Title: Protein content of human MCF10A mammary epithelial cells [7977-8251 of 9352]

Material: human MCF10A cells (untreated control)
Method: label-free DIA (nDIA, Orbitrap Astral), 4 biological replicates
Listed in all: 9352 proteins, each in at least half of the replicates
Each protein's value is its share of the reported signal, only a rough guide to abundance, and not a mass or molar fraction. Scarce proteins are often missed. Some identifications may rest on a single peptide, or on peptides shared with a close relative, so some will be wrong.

symbol	protein name	amount (ppm)	seen in
HSPA12B	Heat shock 70 kDa protein 12B	3.4	4/4
SLC25A45	Solute carrier family 25 member 45	3.4	4/4
PLCD1	1-phosphatidylinositol 4,5-bisphosphate phosphodiesterase delta-1	3.4	4/4
TSR2	Pre-rRNA-processing protein TSR2 homolog	3.4	4/4
TADA3	Transcriptional adapter 3	3.4	4/4
ULBP3	UL16-binding protein 3	3.4	4/4
IPMK	Inositol polyphosphate multikinase	3.4	4/4
YY1AP1	YY1-associated protein 1	3.4	4/4
GRAMD1B	Protein Aster-B	3.4	4/4
FAM167A	Protein FAM167A	3.4	4/4
CYP4F12	Cytochrome P450 4F12	3.4	4/4
DCP2	m7GpppN-mRNA hydrolase	3.4	4/4
KCNAB2	Voltage-gated potassium channel subunit beta-2	3.4	4/4
TTC7B	Tetratricopeptide repeat protein 7B	3.4	4/4
KANSL1	KAT8 regulatory NSL complex subunit 1	3.4	4/4
MYLK	Myosin light chain kinase, smooth muscle	3.4	4/4
ZFYVE27	Protrudin	3.4	4/4
EGR1	Early growth response protein 1	3.4	4/4
FEM1C	Protein fem-1 homolog C	3.4	4/4
CCDC71	Coiled-coil domain-containing protein 71	3.4	4/4
NOTCH3	Neurogenic locus notch homolog protein 3	3.4	4/4
SCNN1A	Epithelial sodium channel subunit alpha	3.4	4/4
ARHGEF3	Rho guanine nucleotide exchange factor 3	3.4	4/4
SPATA20	Spermatogenesis-associated protein 20	3.4	4/4
IFT57	Intraflagellar transport protein 57 homolog	3.4	4/4
ACAP3	Arf-GAP with coiled-coil, ANK repeat and PH domain-containing protein 3	3.4	4/4
TICAM1	TIR domain-containing adapter molecule 1	3.4	4/4
DOT1L	Histone-lysine N-methyltransferase, H3 lysine-79 specific	3.4	4/4
NEK4	Serine/threonine-protein kinase Nek4	3.3	4/4
RPUSD4	Pseudouridylate synthase RPUSD4, mitochondrial	3.3	4/4
ZNF146	Zinc finger protein OZF	3.3	4/4
ZDHHC7	Palmitoyltransferase ZDHHC7	3.3	4/4
SERPINF1	Pigment epithelium-derived factor	3.3	4/4
PBLD	Phenazine biosynthesis-like domain-containing protein	3.3	4/4
MGARP	Protein MGARP	3.3	4/4
MAP2K5	Dual specificity mitogen-activated protein kinase kinase 5	3.3	4/4
WWC1	Protein KIBRA	3.3	4/4
RNF145	RING finger protein 145	3.3	4/4
FRS2	Fibroblast growth factor receptor substrate 2	3.3	4/4
B3GALNT2	UDP-GalNAc:beta-1,3-N-acetylgalactosaminyltransferase 2	3.3	4/4
HNF1A	Hepatocyte nuclear factor 1-alpha	3.3	4/4
SENP6	Sentrin-specific protease 6	3.3	4/4
USP30	Ubiquitin carboxyl-terminal hydrolase 30	3.3	4/4
SATB2	DNA-binding protein SATB2	3.3	4/4
CBX6	Chromobox protein homolog 6	3.3	4/4
UBALD2	UBA-like domain-containing protein 2	3.3	4/4
GPRASP2	G-protein coupled receptor-associated sorting protein 2	3.3	4/4
RAPGEF5	Rap guanine nucleotide exchange factor 5	3.3	4/4
OVOL2	Transcription factor Ovo-like 2	3.3	4/4
EMP3	Epithelial membrane protein 3	3.3	3/4
PSENEN	Gamma-secretase subunit PEN-2	3.3	4/4
MEF2C	Myocyte-specific enhancer factor 2C	3.3	4/4
COL7A1	Collagen alpha-1(VII) chain	3.3	4/4
FAM20C	Extracellular serine/threonine protein kinase FAM20C	3.3	4/4
MINDY4	Probable ubiquitin carboxyl-terminal hydrolase MINDY-4	3.3	4/4
KLK10	Kallikrein-10	3.3	4/4
SH3RF3	E3 ubiquitin-protein ligase SH3RF3	3.3	4/4
IL4R	Interleukin-4 receptor subunit alpha	3.3	4/4
ADAMTSL4	ADAMTS-like protein 4	3.3	4/4
CHKA	Choline kinase alpha	3.3	4/4
ROS1	Proto-oncogene tyrosine-protein kinase ROS	3.3	4/4
MARVELD1	MARVEL domain-containing protein 1	3.3	4/4
WDR62	WD repeat-containing protein 62	3.3	4/4
CNK3/IPCEF1	CNK3/IPCEF1 fusion protein	3.3	4/4
BTG3	Protein BTG3	3.3	4/4
SSBP4	Single-stranded DNA-binding protein 4	3.3	4/4
SNX32	Sorting nexin-32	3.3	4/4
UGT8	2-hydroxyacylsphingosine 1-beta-galactosyltransferase	3.3	4/4
PWWP2B	PWWP domain-containing protein 2B	3.3	4/4
PGAP1	GPI inositol-deacylase	3.3	4/4
RAB11FIP2	Rab11 family-interacting protein 2	3.3	4/4
MTRFR	Mitochondrial translation release factor in rescue	3.3	4/4
CMC4	Cx9C motif-containing protein 4	3.3	4/4
NCF2	Neutrophil cytosol factor 2	3.3	4/4
ADAT2	tRNA-specific adenosine deaminase 2	3.3	4/4
BCAM	Basal cell adhesion molecule	3.3	4/4
CLN8	Protein CLN8	3.3	4/4
SELENOW	Selenoprotein W	3.3	4/4
KLF4	Krueppel-like factor 4	3.3	4/4
HMOX1	Heme oxygenase 1	3.3	4/4
FKRP	Ribitol 5-phosphate transferase FKRP	3.3	4/4
MFSD11	UNC93-like protein MFSD11	3.3	4/4
ULK3	Serine/threonine-protein kinase ULK3	3.3	4/4
COL4A5	Collagen alpha-5(IV) chain	3.3	4/4
FAM111B	Serine protease FAM111B	3.3	4/4
SLC25A25	Mitochondrial adenyl nucleotide antiporter SLC25A25	3.3	4/4
C15orf61	Uncharacterized protein C15orf61	3.2	4/4
CCDC120	Coiled-coil domain-containing protein 120	3.2	4/4
NAP1L5	Nucleosome assembly protein 1-like 5	3.2	4/4
PADI3	Protein-arginine deiminase type-3	3.2	4/4
TM4SF1	Transmembrane 4 L6 family member 1	3.2	4/4
KRT23	Keratin, type I cytoskeletal 23	3.2	4/4
ABHD17C	Alpha/beta hydrolase domain-containing protein 17C	3.2	4/4
TMEM161B	Transmembrane protein 161B	3.2	4/4
TTC8	Tetratricopeptide repeat protein 8	3.2	4/4
NUFIP1	FMR1-interacting protein NUFIP1	3.2	4/4
NFKBIE	NF-kappa-B inhibitor epsilon	3.2	4/4
FCHSD2	F-BAR and double SH3 domains protein 2	3.2	4/4
TMEM62	Transmembrane protein 62	3.2	4/4
RNF7	RING-box protein 2	3.2	4/4
KLHL26	Kelch-like protein 26	3.2	4/4
TCF4	Transcription factor 4	3.2	4/4
KLHL7	Kelch-like protein 7	3.2	4/4
GLIPR1	Glioma pathogenesis-related protein 1	3.2	4/4
FHAD1	Forkhead-associated domain-containing protein 1	3.2	4/4
SDHAF2	Succinate dehydrogenase assembly factor 2, mitochondrial	3.2	4/4
PPP2R5B	Serine/threonine-protein phosphatase 2A 56 kDa regulatory subunit beta isoform	3.2	4/4
MNT	Max-binding protein MNT	3.2	4/4
MGAT5	Alpha-1,6-mannosylglycoprotein 6-beta-N-acetylglucosaminyltransferase A	3.2	4/4
MANEAL	Glycoprotein endo-alpha-1,2-mannosidase-like protein	3.2	4/4
RTN4RL1	Reticulon-4 receptor-like 1	3.2	4/4
DCLK1	Serine/threonine-protein kinase DCLK1	3.2	4/4
GPSM1	G-protein-signaling modulator 1	3.2	4/4
JAG1	Protein jagged-1	3.2	4/4
RTTN	Rotatin	3.2	4/4
OGFOD2	2-oxoglutarate and iron-dependent oxygenase domain-containing protein 2	3.2	4/4
TBC1D16	TBC1 domain family member 16	3.2	4/4
ZNF777	Zinc finger protein 777	3.2	4/4
HMSD	Serpin-like protein HMSD	3.2	4/4
APPBP2	Amyloid protein-binding protein 2	3.2	4/4
PDE1C	Dual specificity calcium/calmodulin-dependent 3',5'-cyclic nucleotide phosphodiesterase 1C	3.2	4/4
TMEM147	BOS complex subunit TMEM147	3.2	4/4
GALNT10	Polypeptide N-acetylgalactosaminyltransferase 10	3.2	4/4
KDM4A	Lysine-specific demethylase 4A	3.2	4/4
TNK2	Activated CDC42 kinase 1	3.2	4/4
CA5B	Carbonic anhydrase 5B, mitochondrial	3.2	4/4
GTF2IRD1	General transcription factor II-I repeat domain-containing protein 1	3.2	4/4
CYTH1	Cytohesin-1	3.2	4/4
ING5	Inhibitor of growth protein 5	3.2	4/4
TMEM67	Meckelin	3.1	4/4
SLC38A9	Neutral amino acid transporter 9	3.1	4/4
FERRY3	Ferry endosomal RAB5 effector complex subunit 3	3.1	4/4
LMBRD2	G-protein coupled receptor-associated protein LMBRD2	3.1	4/4
PDE8A	High affinity cAMP-specific and IBMX-insensitive 3',5'-cyclic phosphodiesterase 8A	3.1	4/4
EXPH5	Exophilin-5	3.1	4/4
SLC39A3	Zinc transporter ZIP3	3.1	4/4
NLGN4Y	Neuroligin-4, Y-linked	3.1	4/4
XKR5	XK-related protein 5	3.1	3/4
CDK2AP1	Cyclin-dependent kinase 2-associated protein 1	3.1	4/4
GGACT	Gamma-glutamylaminecyclotransferase	3.1	4/4
MGAT4B	Alpha-1,3-mannosyl-glycoprotein 4-beta-N-acetylglucosaminyltransferase B	3.1	4/4
HS6ST2	Heparan-sulfate 6-O-sulfotransferase 2	3.1	4/4
RYR1	Ryanodine receptor 1	3.1	4/4
CYB561	Transmembrane ascorbate-dependent reductase CYB561	3.1	4/4
DCAF4	DDB1- and CUL4-associated factor 4	3.1	4/4
CERS5	Ceramide synthase 5	3.1	4/4
NR1H2	Oxysterols receptor LXR-beta	3.1	4/4
ASB1	Ankyrin repeat and SOCS box protein 1	3.1	4/4
BIRC3	Baculoviral IAP repeat-containing protein 3	3.1	4/4
KCTD21	BTB/POZ domain-containing protein KCTD21	3.1	4/4
ADCK5	Uncharacterized aarF domain-containing protein kinase 5	3.1	4/4
STON2	Stonin-2	3.1	4/4
MELK	Maternal embryonic leucine zipper kinase	3.1	4/4
PLAAT3	Phospholipase A and acyltransferase 3	3.1	4/4
NPRL2	GATOR1 complex protein NPRL2	3.1	4/4
NFAT5	Nuclear factor of activated T-cells 5	3.1	4/4
SLC12A8	Solute carrier family 12 member 8	3.1	4/4
DNMT3A	DNA (cytosine-5)-methyltransferase 3A	3.1	4/4
DNAJC6	Auxilin	3.1	4/4
ZNF618	Zinc finger protein 618	3.1	4/4
ENTR1	Endosome-associated-trafficking regulator 1	3.1	4/4
NDFIP1	NEDD4 family-interacting protein 1	3.1	4/4
SLPI	Antileukoproteinase	3.1	4/4
HFE	Hereditary hemochromatosis protein	3.1	4/4
PPP2R3C	Serine/threonine-protein phosphatase 2A regulatory subunit B'' subunit gamma	3	4/4
SUPT3H	Transcription initiation protein SPT3 homolog	3	4/4
NDST1	Bifunctional heparan sulfate N-deacetylase/N-sulfotransferase 1	3	4/4
DNAJC30	DnaJ homolog subfamily C member 30, mitochondrial	3	4/4
SLC12A7	Solute carrier family 12 member 7	3	3/4
IGSF9	Protein turtle homolog A	3	4/4
HES1	Transcription factor HES-1	3	4/4
TFPT	TCF3 fusion partner	3	4/4
PET100	Protein PET100 homolog, mitochondrial	3	4/4
ABCA6	ATP-binding cassette sub-family A member 6	3	4/4
SECISBP2	Selenocysteine insertion sequence-binding protein 2	3	4/4
IL1B	Interleukin-1 beta	3	4/4
DYNLT3	Dynein light chain Tctex-type 3	3	4/4
ZNF48	Zinc finger protein 48	3	4/4
MAP4K2	Mitogen-activated protein kinase kinase kinase kinase 2	3	4/4
TOPBP1	DNA topoisomerase 2-binding protein 1	3	4/4
SAPCD2	Suppressor APC domain-containing protein 2	3	4/4
CCDC61	Centrosomal protein CCDC61	3	4/4
SNRK	SNF-related serine/threonine-protein kinase	3	4/4
FSTL1	Follistatin-related protein 1	3	4/4
FLCN	Folliculin	3	4/4
RLIM	E3 ubiquitin-protein ligase RLIM	3	4/4
BTBD1	BTB/POZ domain-containing protein 1	3	4/4
DUSP14	Dual specificity protein phosphatase 14	3	4/4
FAM193A	Protein FAM193A	3	4/4
CFI	Complement factor I	3	4/4
OSBPL7	Oxysterol-binding protein-related protein 7	3	4/4
MSLN	Mesothelin	3	3/4
ERCC8	DNA excision repair protein ERCC-8	3	4/4
RAP1GAP2	Rap1 GTPase-activating protein 2	3	4/4
NHS	Actin remodeling regulator NHS	3	4/4
TLCD3A	TLC domain-containing protein 3A	3	4/4
EIF2AK3	Eukaryotic translation initiation factor 2-alpha kinase 3	3	4/4
PIGH	Phosphatidylinositol N-acetylglucosaminyltransferase subunit H	3	4/4
ATG4C	Cysteine protease ATG4C	3	4/4
SAYSD1	SAYSvFN domain-containing protein 1	3	4/4
FOLR1	Folate receptor alpha	3	4/4
STX2	Syntaxin-2	3	4/4
SOX9	Transcription factor SOX-9	3	4/4
GAREM1	GRB2-associated and regulator of MAPK protein 1	3	4/4
ZNF224	Zinc finger protein 224	3	4/4
SMPDL3A	Cyclic GMP-AMP phosphodiesterase SMPDL3A	3	4/4
DOLPP1	Dolichyldiphosphatase 1	3	4/4
MDFI	MyoD family inhibitor	3	4/4
DENND11	DENN domain-containing protein 11	2.9	4/4
KHK	Ketohexokinase	2.9	4/4
KLF10	Krueppel-like factor 10	2.9	4/4
XYLT2	Xylosyltransferase 2	2.9	4/4
HOMER2	Homer protein homolog 2	2.9	4/4
ZNHIT1	Zinc finger HIT domain-containing protein 1	2.9	4/4
PRRG4	Transmembrane gamma-carboxyglutamic acid protein 4	2.9	4/4
HOXA5	Homeobox protein Hox-A5	2.9	4/4
PIAS4	E3 SUMO-protein ligase PIAS4	2.9	4/4
TNFAIP1	BTB/POZ domain-containing adapter for CUL3-mediated RhoA degradation protein 2	2.9	4/4
SLITRK6	SLIT and NTRK-like protein 6	2.9	4/4
ZRSR2	U2 small nuclear ribonucleoprotein auxiliary factor 35 kDa subunit-related protein 2	2.9	4/4
TNFAIP3	Tumor necrosis factor alpha-induced protein 3	2.9	4/4
RWDD2B	RWD domain-containing protein 2B	2.9	4/4
GNPTG	N-acetylglucosamine-1-phosphotransferase subunit gamma	2.9	4/4
TAPBPL	Tapasin-related protein	2.9	4/4
C6orf136	Uncharacterized protein C6orf136	2.9	4/4
NIPAL2	NIPA-like protein 2	2.9	4/4
CEP120	Centrosomal protein of 120 kDa	2.9	4/4
FZR1	Fizzy-related protein homolog	2.9	4/4
RBL1	Retinoblastoma-like protein 1	2.9	4/4
SLC36A1	Proton-coupled amino acid transporter 1	2.9	4/4
CDK10	Cyclin-dependent kinase 10	2.9	4/4
FBXW4	F-box/WD repeat-containing protein 4	2.9	4/4
SERAC1	Protein SERAC1	2.9	4/4
SLC19A1	Reduced folate transporter	2.9	4/4
SLC6A11	Sodium- and chloride-dependent GABA transporter 3	2.9	4/4
HROB	Homologous recombination OB-fold protein	2.9	4/4
CIB1	Calcium and integrin-binding protein 1	2.9	4/4
DYNC2I1	Cytoplasmic dynein 2 intermediate chain 1	2.9	4/4
FIZ1	Flt3-interacting zinc finger protein 1	2.9	4/4
TULP3	Tubby-related protein 3	2.9	4/4
CDKN1B	Cyclin-dependent kinase inhibitor 1B	2.9	4/4
ICE1	Little elongation complex subunit 1	2.9	4/4
SLC25A28	Mitoferrin-2	2.9	4/4
MAP3K11	Mitogen-activated protein kinase kinase kinase 11	2.9	4/4
SPATA33	Spermatogenesis-associated protein 33	2.9	4/4
SS18L2	SS18-like protein 2	2.9	4/4
FOXO1	Forkhead box protein O1	2.9	4/4
BBS1	BBSome complex member BBS1	2.9	4/4
SRPX2	Sushi repeat-containing protein SRPX2	2.9	4/4
MBTPS1	Membrane-bound transcription factor site-1 protease	2.9	4/4
ZNF280D	Zinc finger protein 280D	2.9	4/4
MFAP3	Microfibril-associated glycoprotein 3	2.9	4/4
MKRN1	E3 ubiquitin-protein ligase makorin-1	2.9	4/4
PEX2	Peroxisome biogenesis factor 2	2.9	4/4
ZCCHC7	Zinc finger CCHC domain-containing protein 7	2.9	4/4
ADGRL2	Adhesion G protein-coupled receptor L2	2.9	4/4
CUX2	Homeobox protein cut-like 2	2.9	4/4
SLC38A10	Solute carrier family 38 member 10	2.9	4/4
RXYLT1	Ribitol-5-phosphate xylosyltransferase 1	2.9	4/4
HAUS7	HAUS augmin-like complex subunit 7	2.9	4/4
NRIP1	Nuclear receptor-interacting protein 1	2.8	4/4
TERF1	Telomeric repeat-binding factor 1	2.8	4/4
ZNF608	Zinc finger protein 608	2.8	4/4
ANKRD44	Serine/threonine-protein phosphatase 6 regulatory ankyrin repeat subunit B	2.8	4/4
CHTF8	Chromosome transmission fidelity protein 8 homolog	2.8	4/4
AMACR	Alpha-methylacyl-CoA racemase	2.8	4/4
RNF10	E3 ubiquitin-protein ligase RNF10	2.8	4/4
HIGD2A	HIG1 domain family member 2A, mitochondrial	2.8	4/4
SYTL4	Synaptotagmin-like protein 4	2.8	4/4
ZHX1-C8orf76	Zinc fingers and homeoboxes protein 1, isoform 2	2.8	4/4
RDH12	Retinol dehydrogenase 12	2.8	4/4
R3HCC1L	Coiled-coil domain-containing protein R3HCC1L	2.8	4/4
ANKRD16	Ankyrin repeat domain-containing protein 16	2.8	4/4
MOSPD1	Motile sperm domain-containing protein 1	2.8	4/4
B4GALT4	Beta-1,4-galactosyltransferase 4	2.8	4/4